== LOC123091195 – Protein FAM136A, Triticum aestivum ==

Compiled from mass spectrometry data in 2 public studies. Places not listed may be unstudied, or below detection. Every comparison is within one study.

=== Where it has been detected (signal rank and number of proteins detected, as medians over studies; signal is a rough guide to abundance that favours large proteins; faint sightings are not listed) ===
- leaf; no. 1900 of 4100 (1 study)
- root; no. 2600 of 6100 (1 study)

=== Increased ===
- leaves of hydroponically grown wheat seedlings (cultivar Leningradskaya 6) | drought (20% PEG-6000, 8 days) vs control | 1.4x (n=3)